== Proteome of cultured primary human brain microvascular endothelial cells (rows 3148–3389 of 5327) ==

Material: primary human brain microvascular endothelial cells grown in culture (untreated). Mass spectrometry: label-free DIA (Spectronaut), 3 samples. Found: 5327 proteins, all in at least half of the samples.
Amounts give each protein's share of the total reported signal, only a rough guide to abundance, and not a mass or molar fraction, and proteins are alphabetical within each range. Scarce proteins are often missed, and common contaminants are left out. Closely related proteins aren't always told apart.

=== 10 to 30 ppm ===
  ABI2 – Abl interactor 2
  ABRAXAS2 – BRISC complex subunit Abraxas 2
  ACADSB – Short/branched chain specific acyl-CoA dehydrogenase, mitochondrial
  ACBD6 – Acyl-CoA-binding domain-containing protein 6
  ACTR10 – Actin-related protein 10
  ACYP1 – Acylphosphatase-1
  ADIRF – Adipogenesis regulatory factor
  AGAP3 – Arf-GAP with GTPase, ANK repeat and PH domain-containing protein 3
  AKAP13 – A-kinase anchor protein 13
  AKAP17A – A-kinase anchor protein 17A
  ANKRD17 – Ankyrin repeat domain-containing protein 17
  ANKRD50 – Ankyrin repeat domain-containing protein 50
  APOBEC3C – DNA dC->dU-editing enzyme APOBEC-3C
  ARFIP2 – Arfaptin-2
  ARGLU1 – Arginine and glutamate-rich protein 1
  ARID1A – AT-rich interactive domain-containing protein 1A
  ARMC1 – Armadillo repeat-containing protein 1
  ARMC6 – Armadillo repeat-containing protein 6
  ARVCF – Splicing regulator ARVCF
  ATAD1 – Outer mitochondrial transmembrane helix translocase
  ATG16L1 – Autophagy-related protein 16-1
  AUP1 – Lipid droplet-regulating VLDL assembly factor AUP1
  BAZ1A – Bromodomain adjacent to zinc finger domain protein 1A
  BIRC6 – Dual E2 ubiquitin-conjugating enzyme/E3 ubiquitin-protein ligase BIRC6
  BLOC1S3 – Biogenesis of lysosome-related organelles complex 1 subunit 3
  BMS1 – Ribosome biogenesis protein BMS1 homolog
  BNIP1 – Vesicle transport protein SEC20
  BRIX1 – Ribosome biogenesis protein BRX1 homolog
  CCZ1B/CCZ1 – Vacuolar fusion protein CCZ1 homolog B
  CD276 – CD276 antigen
  CD320 – CD320 antigen
  CD81 – CD81 antigen
  CDC123 – Translation initiation factor eIF2 assembly protein
  CDH2 – Cadherin-2
  CDK7 – Cyclin-dependent kinase 7
  CDKAL1 – Threonylcarbamoyladenosine tRNA methylthiotransferase
  CEBPZ – CCAAT/enhancer-binding protein zeta
  CERT1 – Ceramide transfer protein
  CHID1 – Chitinase domain-containing protein 1
  CHMP6 – Charged multivesicular body protein 6
  CHPF2 – Chondroitin sulfate glucuronyltransferase
  CHRAC1 – Chromatin accessibility complex protein 1
  CLCC1 – Chloride channel CLIC-like protein 1
  CMC1 – COX assembly mitochondrial protein homolog
  CNOT2 – CCR4-NOT transcription complex subunit 2
  CNPY3 – Protein canopy homolog 3
  COA4 – Cytochrome c oxidase assembly factor 4 homolog, mitochondrial
  COG1 – Conserved oligomeric Golgi complex subunit 1
  COMMD8 – COMM domain-containing protein 8
  COPS7B – COP9 signalosome complex subunit 7b
  CRAT – Carnitine O-acetyltransferase
  CSNK1E – Casein kinase I isoform epsilon
  CTDP1 – RNA polymerase II subunit A C-terminal domain phosphatase
  CTSL – Procathepsin L
  DAPK3 – Death-associated protein kinase 3
  DBR1 – Lariat debranching enzyme
  DCK – Deoxycytidine kinase
  DCUN1D1 – DCN1-like protein 1
  DDX20 – Probable ATP-dependent RNA helicase DDX20
  DHRS1 – Dehydrogenase/reductase SDR family member 1
  DIMT1 – Dimethyladenosine transferase
  DIPK2A – Divergent protein kinase domain 2A
  DLG1 – Disks large homolog 1
  DNAJC19 – Mitochondrial import inner membrane translocase subunit TIM14
  DNAJC5 – DnaJ homolog subfamily C member 5
  DOCK7 – Dedicator of cytokinesis protein 7
  EDEM3 – ER degradation-enhancing alpha-mannosidase-like protein 3
  EIF2AK4 – eIF-2-alpha kinase GCN2
  EXOC6 – Exocyst complex component 6
  EXOSC7 – Exosome complex component RRP42
  FAM118B – Protein FAM118B
  FAM136A – Protein FAM136A
  FAM207A
  FBXL18 – F-box/LRR-repeat protein 18
  FBXO22 – F-box only protein 22
  FLI1 – Friend leukemia integration 1 transcription factor
  FOXK2 – Forkhead box protein K2
  FRMD8 – FERM domain-containing protein 8
  GATD1 – Glutamine amidotransferase-like class 1 domain-containing protein 1
  GHITM – Growth hormone-inducible transmembrane protein
  GLYR1 – Cytokine-like nuclear factor N-PAC
  GNB4 – Guanine nucleotide-binding protein subunit beta-4
  GOLGA5 – Golgin subfamily A member 5
  GOPC – Golgi-associated PDZ and coiled-coil motif-containing protein
  GOSR1 – Golgi SNAP receptor complex member 1
  GPHN – Gephyrin
  GPN1 – GPN-loop GTPase 1
  GTF3C4 – General transcription factor 3C polypeptide 4
  HEATR3 – HEAT repeat-containing protein 3
  HEATR5B – HEAT repeat-containing protein 5B
  HECW2 – E3 ubiquitin-protein ligase HECW2
  HINT2 – Adenosine 5'-monophosphoramidase HINT2
  HMGN3 – High mobility group nucleosome-binding domain-containing protein 3
  HSD17B11 – Estradiol 17-beta-dehydrogenase 11
  IMP4 – U3 small nucleolar ribonucleoprotein protein IMP4
  INTS13 – Integrator complex subunit 13
  IPO8 – Importin-8
  ITFG1 – T-cell immunomodulatory protein
  ITSN1 – Intersectin-1
  ITSN2 – Intersectin-2
  KANK3 – KN motif and ankyrin repeat domain-containing protein 3
  KDM1A – Lysine-specific histone demethylase 1A
  KDM3B – Lysine-specific demethylase 3B
  KIF1C – Kinesin-like protein KIF1C
  KRR1 – KRR1 small subunit processome component homolog
  L3HYPDH – Trans-3-hydroxy-L-proline dehydratase
  LCLAT1 – Lysocardiolipin acyltransferase 1
  LDAH – Lipid droplet-associated hydrolase
  LGALS8 – Galectin-8
  LIMD1 – LIM domain-containing protein 1
  LLGL1 – Lethal(2) giant larvae protein homolog 1
  LRRC57 – Leucine-rich repeat-containing protein 57
  LYAR – Cell growth-regulating nucleolar protein
  MAP2K3 – Dual specificity mitogen-activated protein kinase kinase 3
  MAP3K20 – Mitogen-activated protein kinase kinase kinase 20
  MAP4K5 – Mitogen-activated protein kinase kinase kinase kinase 5
  MAP7D1 – MAP7 domain-containing protein 1
  MCCC1 – Methylcrotonoyl-CoA carboxylase subunit alpha, mitochondrial
  MFAP1 – Microfibrillar-associated protein 1
  MFN1 – Mitofusin-1
  MFSD10 – Major facilitator superfamily domain-containing protein 10
  MOCS2
  MPP6
  MRC2 – C-type mannose receptor 2
  MRPL16 – Large ribosomal subunit protein uL16m
  MRPL28 – Large ribosomal subunit protein bL28m
  MRPL40 – Large ribosomal subunit protein mL40
  MRPS16 – Small ribosomal subunit protein bS16m
  MRPS24 – Small ribosomal subunit protein uS3m
  MRPS26 – Small ribosomal subunit protein mS26
  MRPS33 – Small ribosomal subunit protein mS33
  NAGA – Alpha-N-acetylgalactosaminidase
  NBEAL2 – Neurobeachin-like protein 2
  NDUFAB1 – Acyl carrier protein, mitochondrial
  NDUFB6 – NADH dehydrogenase [ubiquinone] 1 beta subcomplex subunit 6
  NELFB – Negative elongation factor B
  NHLRC2 – NHL repeat-containing protein 2
  NHSL2 – NHS-like protein 2
  NME7 – Nucleoside diphosphate kinase homolog 7
  NOB1 – RNA-binding protein NOB1
  NOP10 – H/ACA ribonucleoprotein complex subunit 3
  NQO2 – Ribosyldihydronicotinamide dehydrogenase [quinone]
  NUDT19 – Acyl-coenzyme A diphosphatase NUDT19
  NUFIP2 – FMR1-interacting protein NUFIP2
  OS9 – Protein OS-9
  OSBPL3 – Oxysterol-binding protein-related protein 3
  OSGEP – tRNA N6-adenosine threonylcarbamoyltransferase
  OTUD6B – Deubiquitinase OTUD6B
  PARP14 – Protein mono-ADP-ribosyltransferase PARP14
  PCYOX1L – Prenylcysteine oxidase 1-like
  PDP1 – [Pyruvate dehydrogenase [acetyl-transferring]]-phosphatase 1, mitochondrial
  PHACTR4 – Phosphatase and actin regulator 4
  PHF6 – PHD finger protein 6
  PIK3R1 – Phosphatidylinositol 3-kinase regulatory subunit alpha
  PIN4 – Peptidyl-prolyl cis-trans isomerase NIMA-interacting 4
  PITHD1 – PITH domain-containing protein 1
  POGLUT1 – Protein O-glucosyltransferase 1
  POGZ – Pogo transposable element with ZNF domain
  POLD2 – DNA polymerase delta subunit 2
  POLE3 – DNA polymerase epsilon subunit 3
  POLR1A – DNA-directed RNA polymerase I subunit RPA1
  POLR2I – DNA-directed RNA polymerase II subunit RPB9
  POLR3A – DNA-directed RNA polymerase III subunit RPC1
  PPM1A – Protein phosphatase 1A
  PPOX – Protoporphyrinogen oxidase
  PPP1R9B – Neurabin-2
  PPP6R3 – Serine/threonine-protein phosphatase 6 regulatory subunit 3
  PRKAG1 – 5'-AMP-activated protein kinase subunit gamma-1
  PRMT3 – Protein arginine N-methyltransferase 3
  PRRC1 – Protein PRRC1
  PTPRA – Receptor-type tyrosine-protein phosphatase alpha
  PURA – Transcriptional activator protein Pur-alpha
  QSOX2 – Sulfhydryl oxidase 2
  RAF1 – RAF proto-oncogene serine/threonine-protein kinase
  RAPH1 – Ras-associated and pleckstrin homology domains-containing protein 1
  RBCK1 – RanBP-type and C3HC4-type zinc finger-containing protein 1
  RBM26 – RNA-binding protein 26
  RBM34 – RNA-binding protein 34
  RBM5 – RNA-binding protein 5
  RBM6 – RNA-binding protein 6
  RELL1 – RELT-like protein 1
  RGS3 – Regulator of G-protein signaling 3
  RHOT1 – Mitochondrial Rho GTPase 1
  RILPL1 – RILP-like protein 1
  RNF20 – E3 ubiquitin-protein ligase BRE1A
  RNF214 – RING finger protein 214
  RNMT – mRNA cap guanine-N(7) methyltransferase
  RPA2 – Replication protein A 32 kDa subunit
  RPAP1 – RNA polymerase II-associated protein 1
  RPP38 – Ribonuclease P protein subunit p38
  RRP15 – RRP15-like protein
  RRP1B – Ribosomal RNA processing protein 1 homolog B
  RRP8 – Ribosomal RNA-processing protein 8
  RRS1 – Ribosome biogenesis regulatory protein homolog
  S1PR1 – Sphingosine 1-phosphate receptor 1
  SAP30BP – SAP30-binding protein
  SCD – Stearoyl-CoA desaturase
  SCD5 – Stearoyl-CoA desaturase 5
  SELENBP1 – Methanethiol oxidase
  SIL1 – Nucleotide exchange factor SIL1
  SIRPA – Tyrosine-protein phosphatase non-receptor type substrate 1
  SIRT5 – NAD-dependent protein deacylase sirtuin-5, mitochondrial
  SLC2A3/SLC2A14 – Solute carrier family 2, facilitated glucose transporter member 3
  SLC38A7 – Sodium-coupled neutral amino acid transporter 7
  SLTM – SAFB-like transcription modulator
  SMAD4 – Mothers against decapentaplegic homolog 4
  SMG8 – Nonsense-mediated mRNA decay factor SMG8
  SMPD4 – Sphingomyelin phosphodiesterase 4
  SNX7 – Sorting nexin-7
  SPATA5
  SPHK1 – Sphingosine kinase 1
  STAM – Signal transducing adapter molecule 1
  STAU2 – Double-stranded RNA-binding protein Staufen homolog 2
  SUOX – Sulfite oxidase, mitochondrial
  SUPT4H1 – Transcription elongation factor SPT4
  TAOK3 – Serine/threonine-protein kinase TAO3
  TBC1D2B – TBC1 domain family member 2B
  TCAF1 – TRPM8 channel-associated factor 1
  TCEAL3 – Transcription elongation factor A protein-like 3
  TGFBRAP1 – Transforming growth factor-beta receptor-associated protein 1
  THOC3 – THO complex subunit 3
  THOC7 – THO complex subunit 7
  TIMM23 – Mitochondrial import inner membrane translocase subunit Tim23
  TMEM192 – Transmembrane protein 192
  TMX4 – Thioredoxin-related transmembrane protein 4
  TOR1B – Torsin-1B
  TRIM3 – Tripartite motif-containing protein 3
  TRMT2A – tRNA (uracil-5-)-methyltransferase homolog A
  TSC2 – Tuberin
  UBE2A – Ubiquitin-conjugating enzyme E2 A
  UBE2G1 – Ubiquitin-conjugating enzyme E2 G1
  UBE2L6 – Ubiquitin/ISG15-conjugating enzyme E2 L6
  UBQLN4 – Ubiquilin-4
  UBR5 – E3 ubiquitin-protein ligase UBR5
  UTP15 – U3 small nucleolar RNA-associated protein 15 homolog
  VKORC1L1 – Vitamin K epoxide reductase complex subunit 1-like protein 1
  WDR44 – WD repeat-containing protein 44
  WDR92
  WLS – Protein wntless homolog
  ZC3HAV1L – Zinc finger CCCH-type antiviral protein 1-like
  ZCCHC3 – Zinc finger CCHC domain-containing protein 3
  ZNRD2 – Protein ZNRD2